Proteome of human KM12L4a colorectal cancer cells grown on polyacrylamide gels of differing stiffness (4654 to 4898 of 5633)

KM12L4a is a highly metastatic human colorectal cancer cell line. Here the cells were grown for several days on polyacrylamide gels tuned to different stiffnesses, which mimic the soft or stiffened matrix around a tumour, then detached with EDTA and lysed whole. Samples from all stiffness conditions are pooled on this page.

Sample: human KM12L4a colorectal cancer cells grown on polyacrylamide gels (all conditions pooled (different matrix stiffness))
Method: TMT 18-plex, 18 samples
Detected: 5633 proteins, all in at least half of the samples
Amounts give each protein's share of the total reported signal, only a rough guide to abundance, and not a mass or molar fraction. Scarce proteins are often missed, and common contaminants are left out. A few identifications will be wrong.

rank,gene name,accession,abundance (ppm)
4654,JUND,P17535,10
4655,SGO2,Q562F6,10
4656,PLAUR,Q03405,10
4657,PDZD8,Q8NEN9,10
4658,NDOR1,Q9UHB4,10
4659,ELOB,Q15370,10
4660,GDAP2,Q9NXN4,10
4661,SDSL,Q96GA7,10
4662,CLN5,O75503,10
4663,SLC7A6OS,Q96CW6,10
4664,GALNS,P34059,10
4665,AP4S1,Q9Y587,10
4666,ATG2A,Q2TAZ0,10
4667,TFB2M,Q9H5Q4,10
4668,GGPS1,O95749,10
4669,ULK3,Q6PHR2,10
4670,DHRS1,Q96LJ7,10
4671,CDKN1B,P46527,10
4672,GRK6,P43250,10
4673,NIPAL3,Q6P499,10
4674,PC,P11498,10
4675,MAP7D1,Q3KQU3,10
4676,SMARCAL1,Q9NZC9,10
4677,PANK4,Q9NVE7,10
4678,WDR89,Q96FK6,10
4679,DDHD2,O94830,10
4680,COX5B,P10606,10
4681,CDK8,P49336,10
4682,MMS22L,Q6ZRQ5,10
4683,PSMD10,O75832,10
4684,TBC1D8B,Q0IIM8,10
4685,INTS2,Q9H0H0,10
4686,UNC119B,A6NIH7,10
4687,INTS5,Q6P9B9,10
4688,HEATR6,Q6AI08,10
4689,RIGI,O95786,10
4690,PLXNB1,O43157,10
4691,ZNF787,Q6DD87,9.9
4692,GDPGP1,Q6ZNW5,9.9
4693,PNPO,Q9NVS9,9.9
4694,FKBP11,Q9NYL4,9.9
4695,TMEM230,Q96A57,9.9
4696,ARHGAP32,A7KAX9,9.9
4697,SLC4A2,P04920,9.8
4698,ANKRD17,O75179,9.8
4699,PLEKHG4,Q58EX7,9.8
4700,STON2,Q8WXE9,9.8
4701,OASL,Q15646,9.8
4702,IBA57,Q5T440,9.8
4703,AAK1,Q2M2I8,9.8
4704,INPP5K,Q9BT40,9.8
4705,LHPP,Q9H008,9.7
4706,EIF4ENIF1,Q9NRA8,9.7
4707,FBXO7,Q9Y3I1,9.7
4708,COL14A1,Q05707,9.7
4709,TYK2,P29597,9.7
4710,ZNF239/ZNF227,Q16600,9.7
4711,TXNDC9,O14530,9.7
4712,GLRX2,Q9NS18,9.7
4713,ZNF644,Q9H582,9.7
4714,SSX2IP,Q9Y2D8,9.7
4715,LONP2,Q86WA8,9.7
4716,CDS2,O95674,9.6
4717,MED18,Q9BUE0,9.6
4718,TRIM3,O75382,9.6
4719,DNTTIP1,Q9H147,9.6
4720,FPGT,O14772,9.5
4721,IRS1,P35568,9.5
4722,PSMB9,P28065,9.5
4723,CRKL,P46109,9.5
4724,PYCR3,Q53H96,9.5
4725,VILL,O15195,9.5
4726,MCM3AP,O60318,9.5
4727,NOSTRIN,Q8IVI9,9.4
4728,MGLL,Q99685,9.4
4729,PPP4R3B,Q5MIZ7,9.4
4730,ICE2,Q659A1,9.4
4731,TXNDC17,Q9BRA2,9.4
4732,KIAA0319L,Q8IZA0,9.4
4733,EML3,Q32P44,9.4
4734,ASAP2,O43150,9.4
4735,WDR41,Q9HAD4,9.4
4736,ORC1,Q13415,9.4
4737,Q6ZSR9,Q6ZSR9,9.3
4738,RREB1,Q92766,9.3
4739,AGO3,Q9H9G7,9.3
4740,ZNF768,Q9H5H4,9.3
4741,PHLDB3,Q6NSJ2,9.3
4742,TARBP2,Q15633,9.2
4743,DPP8,Q6V1X1,9.2
4744,IKBKG,Q9Y6K9,9.2
4745,ANKRD44,Q8N8A2,9.2
4746,FOXP1,Q9H334,9.2
4747,ZNF816,Q0VGE8,9.1
4748,PRKD2,Q9BZL6,9.1
4749,NHLRC3,Q5JS37,9.1
4750,DDX19B,Q9UMR2,9.1
4751,GPATCH2,Q9NW75,9.1
4752,SLC25A44,Q96H78,9
4753,ATG4B,Q9Y4P1,9
4754,PSMG1,O95456,9
4755,MRPL42,Q9Y6G3,9
4756,EXOG,Q9Y2C4,9
4757,ZC3HAV1L,Q96H79,9
4758,RASAL1,O95294,9
4759,PPOX,P50336,9
4760,MORC3,Q14149,9
4761,DDR1,Q08345,8.9
4762,KANK1,Q14678,8.9
4763,ZNF28,P17035,8.9
4764,SYTL4,Q96C24,8.9
4765,BRD7,Q9NPI1,8.9
4766,PPP1R13B,Q96KQ4,8.9
4767,PGM2L1,Q6PCE3,8.9
4768,RAD23B,P54727,8.9
4769,HECA,Q9UBI9,8.8
4770,NAGLU,P54802,8.8
4771,ENDOG,Q14249,8.8
4772,GFER,P55789,8.8
4773,SKI,P12755,8.8
4774,DAPK3,O43293,8.8
4775,PFN2,P35080,8.8
4776,CLCN7,P51798,8.8
4777,MUTYH,Q9UIF7,8.8
4778,ZC3H12A/ZC3H12C,Q5D1E8,8.8
4779,GALT,P07902,8.7
4780,DDHD1,Q8NEL9,8.7
4781,BNIP2,Q12982,8.7
4782,WASH6P,Q9NQA3,8.7
4783,IQGAP3,Q86VI3,8.7
4784,TADA2B,Q86TJ2,8.7
4785,PDZRN3,Q9UPQ7,8.7
4786,CASP9,P55211,8.7
4787,CHTF18,Q8WVB6,8.7
4788,ASF1B,Q9NVP2,8.6
4789,SNX30,Q5VWJ9,8.6
4790,MYO5B,Q9ULV0,8.6
4791,ATG4C,Q96DT6,8.6
4792,ACP1,P24666,8.6
4793,USP40,Q9NVE5,8.6
4794,PWWP3A,Q2TAK8,8.6
4795,SNX13,Q9Y5W8,8.5
4796,ATP2C2,O75185,8.5
4797,DTNBP1,Q96EV8,8.5
4798,MLPH,Q9BV36,8.5
4799,DCAKD,Q8WVC6,8.5
4800,MOCS2,O96007,8.5
4801,HDAC4,P56524,8.5
4802,ING3,Q9NXR8,8.5
4803,SLC25A25,Q6KCM7,8.5
4804,RAB11FIP5,Q9BXF6,8.5
4805,ZNF691,Q5VV52,8.5
4806,RAB9A/RAB9B,P51151,8.4
4807,HS6ST2,Q96MM7,8.4
4808,SLC25A36,Q96CQ1,8.4
4809,FTH1,P02794,8.4
4810,LRP6,O75581,8.4
4811,TAPBP,O15533,8.4
4812,UNC93B1,Q9H1C4,8.4
4813,NBR1,Q14596,8.4
4814,TCF3,P15923,8.4
4815,CDC25C,P30307,8.4
4816,SH2D3A,Q9BRG2,8.3
4817,KTI12,Q96EK9,8.3
4818,GRTP1,Q5TC63,8.3
4819,NEIL2,Q969S2,8.3
4820,BCAS2,O75934,8.3
4821,POLB,P06746,8.3
4822,NSD3,Q9BZ95,8.3
4823,VDR,P11473,8.3
4824,TPD52L1,Q16890,8.3
4825,ACP2,P11117,8.3
4826,DOLPP1,Q86YN1,8.3
4827,TRIM36,Q9NQ86,8.2
4828,TP53I11,O14683,8.2
4829,TAF8,Q7Z7C8,8.2
4830,MAK16,Q9BXY0,8.2
4831,DCBLD2,Q96PD2,8.2
4832,TOR3A,Q9H497,8.2
4833,NOL12,Q9UGY1,8.1
4834,ROBO1,Q9Y6N7,8.1
4835,ERAL1,O75616,8.1
4836,PHKA2,P46019,8.1
4837,NPNT,Q6UXI9,8.1
4838,OFD1,O75665,8.1
4839,LDB1,Q86U70,8.1
4840,ZCCHC7,Q8N3Z6,8.1
4841,DVL2,O14641,8.1
4842,ARB2A,Q8WUF8,8.1
4843,ZKSCAN1,P17029,8.1
4844,GTPBP2,Q9BX10,8.1
4845,OSBPL5,Q9H0X9,8.1
4846,SKIC2,Q15477,8.1
4847,TMLHE,Q9NVH6,8
4848,SASS6,Q6UVJ0,8
4849,KDF1,Q8NAX2,8
4850,SIPA1L3,O60292,8
4851,RBL1,P28749,8
4852,TBPL1,P62380,8
4853,NUCB1,Q02818,8
4854,RP9,Q8TA86,8
4855,ELOVL7,A1L3X0,8
4856,ASB6,Q9NWX5,7.9
4857,USP1,O94782,7.9
4858,UBL4A,P11441,7.9
4859,TTC39C,Q8N584,7.9
4860,KAT6A,Q92794,7.9
4861,LDLRAP1,Q5SW96,7.9
4862,SESTD1,Q86VW0,7.9
4863,TRADD,Q15628,7.9
4864,PBX2/PBX1,P40425,7.8
4865,DDX11L8/DDX11/DDX12P,A8MPP1,7.8
4866,ASXL2,Q76L83,7.8
4867,NARF,Q9UHQ1,7.8
4868,GPAT3,Q53EU6,7.8
4869,RMI1,Q9H9A7,7.7
4870,NR2F6,P10588,7.7
4871,TGIF1/TGIF2,Q15583,7.7
4872,SLC31A1,O15431,7.7
4873,ZFYVE1,Q9HBF4,7.7
4874,PPP1R13L,Q8WUF5,7.7
4875,SERINC1,Q9NRX5,7.7
4876,SEC14L2,O76054,7.7
4877,DTX2,Q86UW9,7.7
4878,ATAD5,Q96QE3,7.7
4879,PUS3,Q9BZE2,7.7
4880,PPP1R18,Q6NYC8,7.7
4881,SETD1A,O15047,7.6
4882,HOXA11,P31270,7.6
4883,MYD88,Q99836,7.6
4884,NOTCH2/NOTCH1,Q04721,7.6
4885,VPS39,Q96JC1,7.6
4886,SPNS1,Q9H2V7,7.6
4887,UVRAG,Q9P2Y5,7.6
4888,MED15,Q96RN5,7.6
4889,ACSL5,Q9ULC5,7.6
4890,HEBP2,Q9Y5Z4,7.6
4891,TTC12,Q9H892,7.5
4892,PPP3CB,P16298,7.5
4893,RAB3D,O95716,7.5
4894,PAK6,Q9NQU5,7.5
4895,NSFL1C,Q9UNZ2,7.5
4896,ARK2N,Q96B23,7.4
4897,POT1,Q9NUX5,7.4
4898,CA12,O43570,7.4